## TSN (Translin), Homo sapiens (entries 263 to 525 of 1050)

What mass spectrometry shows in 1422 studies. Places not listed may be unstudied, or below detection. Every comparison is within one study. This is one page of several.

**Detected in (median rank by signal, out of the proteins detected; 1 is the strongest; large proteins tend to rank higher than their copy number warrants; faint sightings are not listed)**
* A2780 cells — #1100 of 7300 (3 studies)
* stratum corneum — #740 of 3500 (1 study)
* Caco-2 cells — #840 of 4500 (7 studies, 340 to 1000)
* ES-2 cells — #870 of 4800 (1 study)
* HPB-ALL cells — #710 of 3200 (1 study)
* gastric tumor tissue immune cells — #500 of 1600 (1 study)
* iPSC-derived midbrain dopaminergic neurons — #1000 of 6800 (2 studies, 630 to 1400)
* olfactory bulb — #690 of 3000 (2 studies, 570 to 810)
* KURAMOCHI cells — #900 of 5100 (1 study)
* Calu-3 cells — #1100 of 7400 (2 studies, 740 to 1400)
* CaOV3 cells — #900 of 5000 (1 study)
* type 1 skeletal muscle fibers — #550 of 1900 (1 study)
* H460 cells — #870 of 4800 (2 studies, 540 to 1200)
* HCC1937 cells — #800 of 4100 (1 study)
* SW480 cells — #1000 of 6500 (9 studies, middle half 700 to 1300)
* monocyte-derived mature dendritic cells (Homo sapiens with Human alphaherpesvirus 1) — #790 of 3900 (1 study)
* dermal interstitial fluid — #460 of 1300 (1 study)
* SNU-C5 cells (Homo sapiens with Escherichia coli) — #1200 of 9100 (1 study)
* N/TERT keratinocytes — #870 of 4700 (1 study)
* CCRF-CEM cells — #770 of 3600 (1 study)
* frontal lobe — #700 of 3000 (1 study)
* SKOV3-IP1 cells — #1000 of 6300 (1 study)
* HCT116 cells — #940 of 5300 (33 studies, middle half 720 to 1100)
* AML blasts — #990 of 5800 (2 studies, 930 to 1000)
* MO3.13 cells — #660 of 2600 (2 studies, 500 to 820)
* lens — #390 of 880 (2 studies, 370 to 400)
* MEL202 R625G-DEG cells — #1200 of 7900 (1 study)
* HGEK-16 gingival keratinocytes (Homo sapiens with Aggregatibacter aphrophilus with Aggregatibacter actinomycetemcomitans) — #750 of 3300 (1 study)
* ECRF24 cells — #750 of 3300 (1 study)
* SK-N-BE(2)-C cells — #900 of 4700 (1 study)
* Huh7 xenograft tumor (Homo sapiens with Mus musculus) — #870 of 4400 (1 study)
* pancreas — #880 of 4500 (5 studies, 810 to 1100)
* gastric tumor stroma — #520 of 1500 (1 study)
* embryoid bodies — #1100 of 7200 (1 study)
* pericytes (Homo sapiens with Human immunodeficiency virus 1 with Severe acute respiratory syndrome coronavirus 2) — #1100 of 6500 (1 study)
* outer annulus fibrosus — #510 of 1500 (1 study)
* mitral valve — #720 of 3000 (1 study)
* HEK293 cells — #990 of 5500 (51 studies, middle half 750 to 1500)
* dermal fibroblasts — #970 of 5300 (10 studies, middle half 740 to 1200)
* hTERT RPE-1 cells — #1100 of 7100 (3 studies, 970 to 1900)
* LS174T cells — #910 of 4700 (2 studies, 830 to 1000)
* KGN cells — #850 of 4100 (3 studies, 140 to 1100)
* iPSC-derived retinal pigment epithelium — #1200 of 7600 (1 study)
* SNU-423 cells — #1100 of 6600 (1 study)
* bronchoalveolar lavage fluid — #600 of 2000 (3 studies, 360 to 880)
* jejunal mucosa — #1100 of 6400 (1 study)
* iPSC-derived astrocytes (Homo sapiens with JC polyomavirus) — #1200 of 7600 (1 study)
* nasal secretions — #500 of 1400 (1 study)
* monocyte-derived mature dendritic cells — #840 of 3900 (1 study)
* NCI-H1975 cells — #1000 of 5500 (2 studies, 910 to 1100)
* umbilical cord blood — #630 of 2200 (1 study)
* A-498 cells — #990 of 5300 (2 studies, 740 to 1200)
* myoblasts (Homo sapiens with Zika virus) — #780 of 3300 (1 study)
* pericytes — #1100 of 6500 (1 study)
* brainstem — #860 of 4000 (1 study)
* CD4+ T cells — #980 of 5200 (4 studies, 550 to 3600)
* THP-1 cells — #910 of 4400 (19 studies, middle half 750 to 1300)
* head and neck squamous cell carcinoma tumor — #1300 of 9200 (1 study)
* mesenchymal stem cells — #1100 of 6300 (3 studies, 950 to 1200)
* differentiated neurons — #780 of 3200 (1 study)
* thymus — #760 of 3100 (1 study)
* skin — #800 of 3400 (11 studies, middle half 680 to 980)
* stem cell-derived cardiomyocyte aggregates — #860 of 4000 (1 study)
* NCI-H2030 cells — #1000 of 5600 (2 studies, 850 to 1200)
* induced neurons — #1100 of 5900 (5 studies, 500 to 1700)
* CD4+ CAR-T cells — #990 of 5100 (1 study)
* SNU-C5 cells — #1200 of 8000 (1 study)
* type 2 skeletal muscle fibers — #600 of 1900 (1 study)
* THP-1 macrophages — #960 of 4800 (9 studies, middle half 880 to 1400)
* OCI-AML3 cells — #880 of 4100 (3 studies, 840 to 1200)
* HD-MB03 cells — #910 of 4300 (2 studies, 680 to 1100)
* PSN1 cells — #1300 of 8900 (1 study)
* SW1990 cells — #1200 of 7000 (1 study)
* myocardium — #740 of 2800 (1 study)
* A549 cells — #1100 of 6300 (28 studies, middle half 900 to 1500)
* MDA-MB-436 cells — #570 of 1600 (1 study)
* tumor pericytes — #1000 of 5600 (1 study)
* RPE1 cells — #950 of 4600 (3 studies, 880 to 1600)
* hematopoietic stem cells — #830 of 3500 (1 study)
* GP2d cells — #1100 of 6200 (1 study)
* mature monocyte-derived dendritic cells (Homo sapiens with human herpesvirus 1) — #860 of 3800 (1 study)
* tear fluid — #680 of 2400 (5 studies, 100 to 900)
* iPSC-derived cardiac cells — #1200 of 6800 (1 study)
* AML cells — #1100 of 5800 (4 studies, 400 to 1300)
* CD8+ T cells — #690 of 2400 (4 studies, 590 to 860)
* HSB-2 cells — #820 of 3300 (1 study)
* MCF-7 cells — #970 of 4600 (29 studies, middle half 630 to 1100)
* intermediate monocytes — #910 of 4100 (1 study)
* bone marrow mesenchymal progenitor cells — #840 of 3500 (1 study)
* NIH:OVCAR-3 cells — #1000 of 4900 (1 study)
* ABC-1 cells — #820 of 3300 (1 study)
* OVCAR-8 cells — #1100 of 6000 (3 studies, 560 to 1800)
* MDA-MB-415 cells — #910 of 4000 (1 study)
* colon — #940 of 4300 (9 studies, middle half 760 to 1000)
* infrarenal aorta — #700 of 2300 (1 study)
* CD3+ T cells — #800 of 3100 (1 study)
* Huh7 cells — #1200 of 7000 (12 studies, middle half 1100 to 1500)
* Huh1 cells — #1100 of 5900 (2 studies, 1000 to 1200)
* CHME3 cells — #890 of 3800 (1 study)
* gingival crevicular fluid (Homo sapiens with microbial community) — #720 of 2500 (1 study)
* brown adipocytes — #800 of 3100 (1 study)
* DU145 cells — #1100 of 6200 (2 studies, 980 to 1300)
* wound fluid — #400 of 750 (1 study)
* T-REx-293 cells — #1200 of 7100 (2 studies, 1100 to 1400)
* dentate gyrus — #1000 of 4900 (1 study)
* iPSC-derived endothelial cells — #1200 of 6700 (1 study)
* Caki-2 cells — #670 of 2100 (2 studies, 520 to 820)
* HFF-1 cells (Homo sapiens with Monkeypox virus) — #800 of 3000 (1 study)
* HPAF-II cells — #760 of 2700 (3 studies, 310 to 1100)
* RKO cells — #1100 of 5200 (9 studies, middle half 1000 to 1500)
* MDA-MB-468 cells — #1100 of 5600 (5 studies, 720 to 1900)
* surgical drain fluid — #600 of 1700 (1 study)
* SK-N-BE(2) cells (Homo sapiens with Human alphaherpesvirus 3) — #1100 of 5600 (1 study)
* bone marrow mesenchymal stem cells — #1100 of 5500 (2 studies, 840 to 1300)
* monocyte-derived mature dendritic cells (Homo sapiens with Human alphaherpesvirus 2) — #920 of 3900 (1 study)
* KARPAS-45 cells — #860 of 3400 (1 study)
* dorsolateral prefrontal cortex — #790 of 2800 (1 study)
* neural stem cell spheroids — #760 of 2600 (1 study)
* T cells — #910 of 3700 (7 studies, 170 to 1500)
* 293T cells (Homo sapiens with Severe acute respiratory syndrome coronavirus 2) — #1300 of 7600 (1 study)
* UPMD2 cells — #840 of 3200 (1 study)
* VCaP cells — #1200 of 6300 (2 studies, 1000 to 1400)
* midbrain organoids — #990 of 4400 (2 studies, 640 to 1300)
* mural thrombus — #620 of 1700 (1 study)
* pancreatic tumor — #1100 of 5100 (4 studies, 860 to 2200)
* colon organoids — #870 of 3300 (3 studies, 190 to 1600)
* regulatory T cells — #840 of 3100 (1 study)
* neural progenitor cells — #940 of 4000 (6 studies, 220 to 1400)
* pericytes (Homo sapiens with Severe acute respiratory syndrome coronavirus 2) — #1200 of 6500 (1 study)
* osteoblasts — #1300 of 7100 (1 study)
* IGROV1 cells — #1100 of 5200 (1 study)
* hepatic stellate cells — #1200 of 6400 (1 study)
* OE19 cells — #860 of 3200 (1 study)
* myotubes — #760 of 2500 (3 studies, 620 to 1700)
* iris — #800 of 2800 (1 study)
* brainstem organoids — #830 of 3000 (1 study)
* choroid plexus organoids — #1200 of 6300 (1 study)
* platelets — #870 of 3300 (6 studies, 420 to 2100)
* SW620 cells — #1100 of 5000 (6 studies, 700 to 1400)
* liver spheroids — #1200 of 5900 (1 study)
* retina — #970 of 4100 (2 studies, 780 to 1200)
* HPNE cells — #1100 of 4900 (1 study)
* synovial fibroblasts — #980 of 4100 (2 studies, 890 to 1100)
* conventional CD4+ T cells — #840 of 3000 (1 study)
* myoblasts — #790 of 2700 (2 studies, 780 to 800)
* skin fibroblasts — #980 of 4100 (8 studies, middle half 870 to 1300)
* monocytes — #830 of 2900 (4 studies, 690 to 1200)
* MD55A3 cells — #1300 of 7700 (1 study)
* endothelial cells — #1000 of 4300 (1 study)
* iPSC-derived cardiomyocytes — #1000 of 4600 (8 studies, middle half 820 to 1400)
* NUGC cells — #730 of 2200 (1 study)
* LN-229 cells — #830 of 2900 (1 study)
* esophagus — #1200 of 5800 (3 studies, 850 to 2400)
* SiHa cells (Homo sapiens with Human papillomavirus type 16) — #970 of 3900 (1 study)
* visceral adipose tissue — #730 of 2300 (3 studies, 520 to 1100)
* meibomian gland carcinoma cells — #950 of 3800 (1 study)
* aortic valve — #960 of 3800 (1 study)
* colorectal tumor — #980 of 4000 (5 studies, 780 to 1900)
* glioblastoma cells — #1100 of 5000 (6 studies, 500 to 1500)
* ACH-3P cells — #790 of 2600 (1 study)
* SNU-387 cells — #1200 of 6300 (2 studies, 1200 to 1300)
* NB1 cells — #1400 of 8300 (2 studies, 620 to 2200)
* NCI-H838 cells — #870 of 3100 (1 study)
* HaCaT cells — #980 of 3900 (7 studies, 240 to 2600)
* endometrium — #980 of 4000 (1 study)
* exocrine pancreas — #1200 of 5800 (2 studies, 730 to 1600)
* WaGa cells (Homo sapiens with Merkel cell polyomavirus) — #1000 of 4200 (1 study)
* A549 cells (Homo sapiens with Severe acute respiratory syndrome coronavirus 2) — #1000 of 4100 (4 studies, 840 to 2600)
* anterior lens capsule — #1200 of 5500 (1 study)
* OV81.2 cells — #1300 of 7200 (1 study)
* epidermis of skin equivalent — #950 of 3700 (1 study)
* umbilical vein endothelial cells — #1200 of 5400 (5 studies, 610 to 1600)
* MDA-MB-231 cells — #1000 of 4300 (36 studies, middle half 850 to 1400)
* giant cell tumor of bone cells — #1300 of 7000 (1 study)
* blood platelets — #800 of 2600 (4 studies, 660 to 950)
* H1299 cells — #1400 of 7300 (3 studies, 290 to 1500)
* Caki-1 cells — #760 of 2300 (2 studies, 590 to 930)
* adrenal gland — #1300 of 6300 (3 studies, 1200 to 1400)
* CD8+ T cell clones — #850 of 2800 (1 study)
* Flp-In T-REx 293 cells — #1400 of 8300 (1 study)
* P12-ICHIKAWA cells — #920 of 3300 (1 study)
* Panc-1 cells — #1200 of 5600 (8 studies, middle half 1000 to 1500)
* NCI-H1568 cells — #1400 of 7200 (1 study)
* NCI-H23 cells — #1200 of 5400 (2 studies, 600 to 1800)
* MM.1S cells — #1200 of 5600 (8 studies, middle half 860 to 2200)
* kidney tubular epithelial cells — #1500 of 9200 (1 study)
* OVCAR-3 cells — #1400 of 7300 (3 studies, 600 to 2600)
* HPDE cells — #810 of 2500 (1 study)
* lung tumor — #1100 of 4700 (5 studies, 850 to 1600)
* esophageal epithelium — #810 of 2500 (1 study)
* glioblastoma tumor — #900 of 3100 (1 study)
* breast tumor — #920 of 3200 (7 studies, 350 to 2100)
* BxPC-3 cells — #940 of 3300 (3 studies, 930 to 960)
* pancreatic neuroendocrine neoplasm — #1400 of 7000 (1 study)
* HEK293T cells (Homo sapiens with Severe acute respiratory syndrome coronavirus 2) — #1200 of 5200 (1 study)
* aortic endothelial cells — #1300 of 6100 (2 studies, 700 to 1900)
* Kasumi-1 cells — #1100 of 4500 (3 studies, 680 to 1100)
* macrophages — #990 of 3600 (2 studies, 980 to 1000)
* SW48 cells — #960 of 3400 (1 study)
* colon mucosa — #1000 of 3700 (4 studies, 750 to 1600)
* SW480 and SW620 cells — #1000 of 3700 (1 study)
* A375 cells — #1300 of 5800 (15 studies, middle half 1100 to 1600)
* HUVEC — #1300 of 6300 (6 studies, 820 to 1700)
* HUVEC-CS cells — #1300 of 5900 (1 study)
* adrenal medulla — #820 of 2400 (1 study)
* A375R cells — #1300 of 5600 (1 study)
* PL45 cells — #830 of 2500 (1 study)
* OSU-CLL cells — #490 of 840 (1 study)
* HEL cells — #1200 of 5500 (1 study)
* differentiated neural progenitor cells — #1300 of 5900 (1 study)
* ALL-SIL cells — #960 of 3300 (1 study)
* skeletal muscle organoids — #510 of 920 (1 study)
* A549-hACE2 cells — #1400 of 6700 (1 study)
* 786-O cells — #790 of 2200 (1 study)
* H226 cells — #950 of 3100 (1 study)
* HT-1080 cells — #1200 of 5000 (5 studies, 770 to 1500)
* fibroblasts — #1300 of 5700 (6 studies, 780 to 4200)
* A549-hACE2 cells (Homo sapiens with Severe acute respiratory syndrome coronavirus 2) — #1400 of 6700 (1 study)
* ReN-derived astrocytes — #820 of 2300 (1 study)
* neuroepithelial stem cells — #970 of 3200 (1 study)
* NLF cells — #1000 of 3600 (1 study)
* exocrine pancreas parenchyma — #840 of 2500 (1 study)
* frontal cortex — #1000 of 3700 (5 studies, 710 to 1900)
* epidermal keratinocytes — #860 of 2600 (2 studies, 780 to 940)
* Ewing sarcoma xenograft tumors (Homo sapiens with Mus musculus) — #1300 of 5600 (1 study)
* Caco-2 cells (Homo sapiens with Severe acute respiratory syndrome coronavirus 2) — #1200 of 5100 (4 studies, 820 to 2500)
* bone marrow leukemic blasts — #800 of 2200 (1 study)
* SEM cells — #1500 of 8100 (1 study)
* iPSC-derived neurons — #1400 of 6800 (6 studies, 760 to 1800)
* chronic lymphocytic leukemia cells — #1100 of 3800 (3 studies, 290 to 1700)
* SeAx cells — #1000 of 3500 (1 study)
* MOLT-4 cells — #1300 of 5600 (2 studies, 970 to 1600)
* iPSC-derived podocytes — #1000 of 3400 (1 study)
* Hs68 cells — #580 of 1200 (1 study)
* mesangial cells — #1400 of 6800 (1 study)
* cerebellar cortex — #660 of 1500 (1 study)
* BJ-5ta cells — #1400 of 6400 (1 study)
* white matter — #1000 of 3600 (3 studies, 900 to 1600)
* cardiac endothelial cells — #1600 of 8400 (1 study)
* embryonic stem cells — #1500 of 7100 (6 studies, 660 to 2400)
* medulla oblongata — #930 of 2900 (1 study)
* Hs 578T cells — #1300 of 5600 (2 studies, 720 to 1900)
* pancreatic tumor epithelium — #980 of 3200 (1 study)
* RERF-LC-KJ cells — #990 of 3300 (1 study)
* ARPE-19 cells — #1400 of 6600 (2 studies)
* U251 cells — #1300 of 5400 (3 studies, 860 to 1300)
* fibroblasts (Homo sapiens with human cytomegalovirus) — #1400 of 6600 (1 study)
* ileum — #1000 of 3500 (1 study)
* podocytes — #900 of 2700 (2 studies, 860 to 950)
* C-28/I2 cells — #1100 of 3800 (1 study)
* kidney — #1000 of 3400 (6 studies, 500 to 1800)
* MCF7 and T47D cells — #1500 of 7400 (1 study)
* SU-DIPGXIII cells — #900 of 2600 (1 study)
* T-ALL cells — #1500 of 7500 (1 study)
* H1792 cells — #950 of 2900 (1 study)
* breast — #910 of 2600 (5 studies, 760 to 1300)
* cardiac fibroblasts — #1000 of 3200 (2 studies, 970 to 1000)
* MKL-1 cells (Homo sapiens with Merkel cell polyomavirus) — #1100 of 3900 (1 study)
* olfactory neuroepithelial cells — #960 of 2900 (1 study)
* differentiated SH-SY5Y cells — #650 of 1300 (1 study)
* AMO-1 cells — #1300 of 5300 (1 study)
* kidney cortex — #1200 of 4600 (2 studies, 1100 to 1300)
* RD cells (Homo sapiens with Enterovirus A71) — #910 of 2600 (1 study)